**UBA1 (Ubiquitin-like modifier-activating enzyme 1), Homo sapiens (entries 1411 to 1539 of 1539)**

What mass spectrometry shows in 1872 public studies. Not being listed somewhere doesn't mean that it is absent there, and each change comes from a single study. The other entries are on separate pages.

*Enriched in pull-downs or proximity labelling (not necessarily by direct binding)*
RAF1 catalytic domain-TurboID vs GFP-TurboID, both serum starved for 20 h — streptavidin pull-downs of biotinylated proteins from human cells with doxycycline-inducible TurboID fusions — 2.3-fold (n=3)
BirA*-GR pull-down vs BirA* alone, both with dexamethasone — BioID streptavidin pull-downs of BirA*-GR from human Flp-In T-REx 293 cells vs streptavidin pull-downs of BirA* control from human Flp-In T-REx 293 cells — 11-fold (n=2)
METTL3-BirA* (C-terminal) pull-down vs NLS-BirA* — streptavidin BioID pull-downs from human HEK293 T-REx Flp-In cells — 2.1-fold (n=4)
BioID2-CLUH vs GFP-BioID2 — streptavidin pull-downs of biotinylated proteins from human HCT116 cells — 2.2-fold (n=3)
RBM42-APEX2 pull-down vs parental control without APEX2, both etoposide-treated — streptavidin pull-downs of biotinylated nuclear proteins from human HCT116 cells — 18-fold (n=3)
HUWE1 pull-down vs IgG control, parental cells — immunoprecipitates from parental human HCT116 cells — quantified only in Parental HUWE1 IP (n=3)
HUWE1 pull-down vs IgG control, HUWE1-WT cells — immunoprecipitates from human HCT116 cells with the wild-type HUWE1 cysteine re-introduced at the endogenous locus — quantified only in WT HUWE1 IP (n=3)
PP1alpha pull-down vs GFP alone — Strep-Tactin pull-downs from human HEK293 Flp-In T-REx cells stably expressing Strep-HA tagged bait proteins — 5.3-fold (n=3)
NEDD8 bait vs empty beads — affinity enrichments from human HEK293 cell extracts — 51-fold (n=3)
pS65-NEDD8 bait vs empty beads — affinity enrichments from human HEK293 cell extracts — 23-fold (n=3)
ubiquitin bait vs empty beads — affinity enrichments from human HEK293 cell extracts — 4600-fold (n=3)
pS65-ubiquitin bait vs empty beads — affinity enrichments from human HEK293 cell extracts — 3200-fold (n=3)
non-hydrolyzable pS65-ubiquitin bait vs empty beads — affinity enrichments from human HEK293 cell extracts — 3200-fold (n=3)
FLAG-POLR3B wild type pull-down vs empty FLAG vector, 11 h — anti-FLAG pull-downs from human HEK293 cells transfected with FLAG-tagged constructs — 2.3-fold (n=3)
10 µM P4:30 probe vs DMSO without probe — streptavidin pull-downs of probe-labeled proteins from HEK293 cell lysate — 2.7-fold (n=4, technical repeats)
SLC4A2 pull-down vs GFP alone — StrepTactin pull-downs from doxycycline-induced human HEK 293 cells overexpressing a Strep-HA-tagged bait — quantified only in SLC4A2 (n=2)
ubiquitin pull-down vs empty beads — Strep-Tactin pull-downs from human HEK293T cell lysate — 690-fold (n=3)
Strep-tagged ubiquitin pull-down vs empty beads — Strep-Tactin pull-downs from human HEK293T whole cell extract — 19-fold (n=3)
ZBTB11-GFP pull-down vs GFP alone — anti-GFP chromatin pull-downs from human HEK293T cells with doxycycline-induced GFP-tagged protein — quantified only in ZBTB11-GFP (n=2)
GFP-TRIB2 pull-down vs GFP alone — anti-GFP pull-downs from human HEK293T cells transiently expressing GFP-fusion proteins — 12-fold (n=3)
FLAG-YARS1 pull-down vs FLAG tag alone — anti-FLAG pull-downs from human HEK293T cells transfected with FLAG-tagged YARS1 vs anti-FLAG pull-downs from human HEK293T cells transfected with FLAG tag only — quantified only in FLAG-YARS1 (n=3)
HA-NS1 (F103/M106, G184) pull-down vs untransfected control — anti-HA pull-downs from human HEK293T cells — 2.2-fold (n=4)
BirA-TRIM2 wild type vs BirA alone, both with proteasome inhibitor — streptavidin pull-downs of biotinylated AviTag-ubiquitin from human HEK293T cells co-expressing HA-BirA fusions — 2.1-fold (n=4)
E6AP-Ub conjugate pull-down vs empty beads — Strep-Tactin XT pull-downs from human HEK293T cell lysate — quantified only in E6AP-Ub bait (n=3)
AKAP2 pull-down vs empty vector pull-down — Strep-Tactin pull-downs from human HEK293T cells — 2.3-fold (n=3)
anti-Migfilin pull-down vs control IgG pull-down — anti-Migfilin or control IgG immunoprecipitates from human KP4 pancreatic cancer cells — quantified only in Migfilin IP (n=3)
Ac4GalNAz-labelled pull-down vs vehicle (DMSO) pull-down — streptavidin pull-downs of newly synthesized extracellular matrix proteins from human NCI-H358 lung carcinoma cell tumoroids — quantified only in tumoroid Ac4GalNAz (n=4)
surface biotinylation pull-down vs non-biotinylated control — KMT2A-rearranged B-cell precursor acute lymphoblastic leukemia patient-derived xenograft cells isolated from spleens of NSG mice — 8.7-fold (n=11)
ubiquitin bait vs empty beads — affinity enrichments from human SH-SY5Y cell extracts — 510-fold (n=3)
pS65-ubiquitin bait vs empty beads — affinity enrichments from human SH-SY5Y cell extracts — 150-fold (n=3)
non-hydrolyzable pS65-ubiquitin bait vs empty beads — affinity enrichments from human SH-SY5Y cell extracts — 180-fold (n=3)
RNF4-TULIP2 pull-down vs RNF4-TULIP2-ΔGG pull-down — Ni-NTA pull-downs of RNF4-TULIP2 constructs from human U2OS cells — 2500-fold (n=2)
biotin-labelled surface pull-down vs no-biotin control — surface-biotinylated proteins from human U-87 MG glioblastoma cells — quantified only in U87 biotin (n=3)

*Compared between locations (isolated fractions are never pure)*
anion exchange late peak vs protein extract — guanidine-HCl extracts of thoracic aortic aneurysm tissue from patients — 1.7-fold higher (n=3)
heparin cation exchange peak vs protein extract — guanidine-HCl extracts of thoracic aortic aneurysm tissue from patients — 3.1-fold lower (n=4)
density fraction 4 (endo-lysosomal-enriched EVs) vs fraction 1 (plasma membrane-enriched EVs) — extracellular vesicles isolated by density gradient from postmortem brain tissue of individuals with Alzheimer's disease — 2.2-fold higher (n=8)
density fraction 8 vs fraction 1 — extracellular vesicles isolated by density gradient from postmortem brain tissue of individuals with Alzheimer's disease — 2.6-fold higher (n=5)
immune-enriched vs tumor-enriched cellular neighborhood — archival FFPE triple-negative breast cancer tissue, laser-microdissected cellular neighborhoods — 1.8-fold lower (n=4)
nucleus vs cytosol, resting cells — Homo sapiens CD4+ T cells — 4-fold lower (n=3)
membrane/organelle fraction vs cytosol, resting cells — Homo sapiens CD4+ T cells — 3-fold lower (n=3)
isolated cerebral vessels vs bulk cortical tissue — cortical brain tissue of healthy adult humans — 7.7-fold lower (n=4)
DCX-YFP high vs DCX-YFP negative cells, time point 1 — FACS-sorted cells from human cerebral organoids carrying a DCX-YFP reporter — 1.6-fold higher (n=3)
nucleus vs cytoplasm in mock-infected cells — Homo sapiens cultured cells — 6.4-fold lower (n=4)
dermal interstitial fluid vs blood plasma — Homo sapiens — 5.5-fold higher (n=5)
embryonic stem cells vs foreskin fibroblasts — Homo sapiens — 1.5-fold higher (n=3)
fibroblasts vs iPSCs — Homo sapiens — 1.4-fold higher (n=3)
nuclear vs cytoplasmic fraction, mock-infected — Homo sapiens foreskin fibroblasts — 11-fold lower (n=3)
nuclear fraction vs cytoplasmic fraction — Homo sapiens HEK293F cells — 6.4-fold lower (n=4)
microsomes vs cell lysate — human HEK293T cells expressing cleavable epitope-tagged REEP5 — 1.4-fold lower (n=3)
microsomes vs cell lysate — human HEK293T cells expressing cleavable epitope-tagged SEC61b — 1.6-fold lower (n=3)
HT-29 cells vs iPSCs — Homo sapiens — 1.6-fold higher (n=3)
Huh-7 Lunet hepatoma cells vs HEK293 cells — Homo sapiens — 1.7-fold lower (n=4)
HUVECs vs iPSCs — Homo sapiens — 1.9-fold higher (n=3)
KURAMOCHI vs OVSAHO cells — Homo sapiens — 3.1-fold lower (n=6)
MoVes vs small EVs — extracellular vesicles from human MDA-MB-231 breast cancer cells — 1.9-fold lower (n=3)
extracellular vesicle fraction vs soluble factor fraction — serum-free conditioned medium of human MRC5 lung fibroblasts — 2.7-fold lower (n=5)
nucleus vs whole cell input — human neural stem cells — 3.1-fold lower (n=4)
nucleus vs cytosol — human neural stem cells — 3.7-fold lower (n=4)
PC3 vs 22RV1 cells, both vehicle controls in full medium — Homo sapiens — 2.2-fold higher (n=2)
large EVs vs small EVs, both from non-demented controls — Homo sapiens prefrontal cortex — 12-fold higher (n=3, technical repeats)
RKO cells vs iPSCs — Homo sapiens — 1.9-fold higher (n=3)
SCC-25 cells vs HSC-6 cells — Homo sapiens — 4.7-fold higher (n=3)
small extracellular vesicles vs cell lysate — human SW480 colorectal cancer cells — 2.2-fold lower (n=3)
large extracellular vesicles vs cell lysate — human SW480 colorectal cancer cells — 1.8-fold lower (n=3)
small extracellular vesicles vs cell lysate — human SW620 colorectal cancer cells — 2.1-fold lower (n=3)
extruded nanovesicles vs whole cell lysate — Homo sapiens trophectoderm stem cells — 30-fold lower (n=5)
purified myelin vs white matter homogenate — Homo sapiens white matter — 4.7-fold lower (n=2)

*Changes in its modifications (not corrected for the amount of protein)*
K185 ubiquitination (GlyGly-Lys) (P22314): SARS-CoV-2 infection (24 h) vs mock — human A549-ACE2 cells — 1.7-fold higher (n=4)
K443 acetylation (P22314): HDAC3 knockout with catalytically inactive HDAC3 vs wild type — human HAP1 cells — 1.4-fold lower (n=3)
K465 acetylation (P22314): HDAC3 knockout with catalytically inactive HDAC3 vs wild type — human HAP1 cells — 1.6-fold lower (n=3)
K526 acetylation (P22314): HDAC3 knockout with catalytically inactive HDAC3 vs wild type — human HAP1 cells — 1.5-fold lower (n=3)
K593 ubiquitination (GlyGly-Lys) (P22314): SARS-CoV-2 infection (24 h) vs mock — human A549-ACE2 cells — 1.7-fold higher (n=4)
K593 ubiquitylation (GlyGly on lysine) (P22314): atrial fibrillation vs sinus rhythm — left atrial appendage tissue of patients undergoing cardiac valve surgery — 1.7-fold lower (n=3)
K593 ubiquitination (diGly remnant on lysine) (P22314): CCNF knockout vs wild type — human SH-SY5Y cells — 1.7-fold lower (n=4)
K635 ubiquitylation (GlyGly on lysine) (P22314): atrial fibrillation vs sinus rhythm — left atrial appendage tissue of patients undergoing cardiac valve surgery — 2.5-fold lower (n=3)
K657 acetylation (P22314): HDAC3 knockout with catalytically inactive HDAC3 vs wild type — human HAP1 cells — 1.5-fold lower (n=3)
K68 ubiquitination (GlyGly-Lys) (P22314): SARS-CoV-2 infection (24 h) vs mock — human A549-ACE2 cells — 2.7-fold higher (n=4)
K68 ubiquitination (GlyGly-lysine) (P22314): TRAF7 knockdown vs GFP shRNA control — human meningeal cells derived from primary cells, cultured in vitro — 2.6-fold lower (n=3)
K838 acetylation (P22314): HDAC3 knockout with catalytically inactive HDAC3 vs wild type — human HAP1 cells — 1.5-fold lower (n=3)
K843 acetylation (P22314): HDAC3 knockout with catalytically inactive HDAC3 vs wild type — human HAP1 cells — 1.4-fold lower (n=3)
K884 acetylation (P22314): HDAC3 knockout with catalytically inactive HDAC3 vs wild type — human HAP1 cells — 1.5-fold lower (n=3)
K980 acetylation (P22314): HDAC3 knockout with catalytically inactive HDAC3 vs wild type — human HAP1 cells — 1.9-fold lower (n=3)
S13 phosphorylation (P22314): CT45 siRNA vs control siRNA, untreated — human 59M ovarian cancer cells — 1.8-fold lower (n=4)
S13 phosphorylation (P22314): CT45 siRNA vs control siRNA, carboplatin — human 59M ovarian cancer cells — 1.8-fold lower (n=4)
S13 phosphorylation (P22314): 10% serum (10 min) vs untreated — human cardiac myocytes (HCM) in culture — 1.6-fold higher (n=4)
S13 phosphorylation (P22314): calcium ionophore-derived EVs (30 min) vs PBS — human HMEC-1 microvascular endothelial cells — 2.2-fold lower (n=3)
S13 phosphorylation (P22314): USP7 inhibitor (2 h) vs untreated — human retinal pigment epithelial cells — 1.6-fold higher (n=3)
S13 phosphorylation (P22314): SCF (8 min) vs untreated — human skin-derived mast cells cultured from skin — 7.2-fold higher (n=3)
S13 phosphorylation (P22314): SCF (8 min) vs untreated — human skin-derived mast cells cultured from foreskin tissue — 7.2-fold higher (n=3)
S13 phosphorylation (P22314): lipid-tethered Siglec-9 glycopolypeptide vs vehicle, both with LPS for 5 min — CMAS knockout THP-1 macrophages stimulated with LPS — 2-fold higher (n=3)
S21 phosphorylation (P22314): 10% serum (10 min) vs untreated — human ML-1 cells — 67-fold lower (n=4)
S24 phosphorylation (P22314): 10% serum (10 min) vs untreated — human cardiac myocytes (HCM) in culture — 2-fold lower (n=4)
S24 phosphorylation (P22314): brigatinib (2.5 µM, 24 h) vs untreated — human OVCAR-8 ovarian cancer cells — 1.5-fold higher (n=3)
S28 phosphorylation (P22314): 10% serum (10 min) vs untreated — human cardiac myocytes (HCM) in culture — 23-fold lower (n=4)
S28 phosphorylation (P22314): 10% serum (10 min) vs untreated — human HaCaT cells — 130-fold lower (n=4)
S4 phosphorylation (P22314): doxycycline-induced KRAS G12D vs vehicle — human iPSC-derived alveolar epithelial type 2 cells carrying doxycycline-inducible KRAS G12D — 1.4-fold lower (n=4)
S4 phosphorylation (P22314): activation for 15 min vs unstimulated — human Jurkat T cells — 1.6-fold lower (n=3)
S4 phosphorylation (P22314): USP7 inhibitor (4 h) vs untreated — human retinal pigment epithelial cells — 1.4-fold lower (n=2)
S4 phosphorylation (P22314): okadaic acid vs untreated — human retinal pigment epithelial cells — 1.4-fold lower (n=3)
S4 phosphorylation (P22314): DYRK1A(WT)-SFB overexpression vs parental — human RPE-1 retinal pigment epithelial cells — 1.5-fold lower (n=4)
S4 phosphorylation (P22314): kinase-dead DYRK1A(K188R)-SFB vs wild-type DYRK1A-SFB overexpression — human RPE-1 retinal pigment epithelial cells — 1.5-fold higher (n=4)
S4 phosphorylation (P22314): lipid-tethered Siglec-9 glycopolypeptide vs vehicle, both with LPS for 5 min — CMAS knockout THP-1 macrophages stimulated with LPS — 1.6-fold lower (n=3)
S46 phosphorylation (P22314): MRTX1257 (24 h) vs DMSO — human NCI-H358 lung cancer cells — 1.4-fold lower (n=4)
S46 phosphorylation (P22314): MRTX1257 (72 h) vs DMSO — human NCI-H358 lung cancer cells — 1.3-fold lower (n=4)
S46 phosphorylation (P22314): lapatinib (24 h) vs DMSO — human OE19 oesophageal adenocarcinoma cells — 1.9-fold lower (n=3)
S46 phosphorylation (P22314): SCF (8 min) vs untreated — human skin-derived mast cells cultured from skin — 1.6-fold higher (n=3)
S46 phosphorylation (P22314): SCF (30 min) vs untreated — human skin-derived mast cells cultured from skin — 2.6-fold higher (n=3)
S46 phosphorylation (P22314): SCF (8 min) vs untreated — human skin-derived mast cells cultured from foreskin tissue — 1.6-fold higher (n=3)
S46 phosphorylation (P22314): SCF (30 min) vs untreated — human skin-derived mast cells cultured from foreskin tissue — 2.6-fold higher (n=3)
S810 phosphorylation (P22314): MRTX1257 (24 h) vs DMSO — human MIA PaCa-2 pancreatic cancer cells — 1.4-fold higher (n=4)
S810 phosphorylation (P22314): DYRK1B-SFB overexpression (doxycycline, 36 h) vs DYRK1B control line — human RPE1 epithelial cells — 2.2-fold higher (n=2)
S810 phosphorylation (P22314): 8 days vs 0 min of differentiation — human pluripotent stem cells differentiating into cerebral organoids — 1.4-fold higher (n=4)
S810 phosphorylation (P22314): hypoxia and glucose deprivation vs normoxia and glucose-replete — human T24 bladder cancer cells — 5.2-fold higher (n=3)
S816 phosphorylation (P22314): 10% serum (10 min) vs untreated — human cardiac myocytes (HCM) in culture — 2.6-fold higher (n=4)
S816 phosphorylation (P22314): MRTX1257 (24 h) vs DMSO — human MIA PaCa-2 pancreatic cancer cells — 1.4-fold higher (n=4)
S816 and/or S820 phosphorylation (P22314): monkeypox virus infection (24 h) vs mock — human foreskin fibroblast HFF-1 cells — quantified only in MPXV 24 h (n=5)
S816 and/or S820 phosphorylation (P22314): okadaic acid vs untreated — human retinal pigment epithelial cells — 1.4-fold higher (n=3)
S835 phosphorylation (P22314): activation for 6 h vs unstimulated — human Jurkat T cells — 1.7-fold lower (n=3)
S835 phosphorylation (P22314): vvDD-IL2 vaccinia virus infection vs mock — human PANC-1 pancreatic carcinoma cells — 1.5-fold lower (n=4)
S835 phosphorylation (P22314): USP7 inhibitor (2 h) vs untreated — human retinal pigment epithelial cells — 1.5-fold higher (n=3)
S835 phosphorylation (P22314): USP7 inhibitor (4 h) vs untreated — human retinal pigment epithelial cells — 2.5-fold higher (n=2)
S835 phosphorylation (P22314): DYRK1A(WT)-SFB overexpression vs parental — human RPE-1 retinal pigment epithelial cells — 1.4-fold lower (n=4)
S835 phosphorylation (P22314): 8 days vs 0 min of differentiation — human pluripotent stem cells differentiating into cerebral organoids — 1.3-fold lower (n=4)
S835 phosphorylation (P22314): LB-100 (4 µM, 12 h) vs untreated — human SW-480 colorectal adenocarcinoma cells — 1.6-fold higher (n=4)
Y55 phosphotyrosine (P22314): pirtobrutinib vs DMSO in wild-type BTK cells — human TMD8 lymphoma cells expressing BTK — 2.3-fold lower (n=2)
Y55 tyrosine phosphorylation (P22314): 3-IB-PP1 (120 min) vs DMSO — human TMD8 B-cell lymphoma cells expressing analog-sensitive CSK-T266G — 1.6-fold lower (n=2)
Y60 phosphorylation (P22314): 30 min anti-IgM stimulation vs unstimulated, both with DMSO solvent — human BL-2 Burkitt lymphoma cells — 1.6-fold higher (n=2)
Y60 phosphotyrosine (P22314): pirtobrutinib vs DMSO in wild-type BTK cells — human TMD8 lymphoma cells expressing BTK — 1.6-fold lower (n=2)
Y60 phosphotyrosine (P22314): pirtobrutinib vs DMSO in BTK L528W cells — human TMD8 lymphoma cells expressing BTK — 2-fold lower (n=3)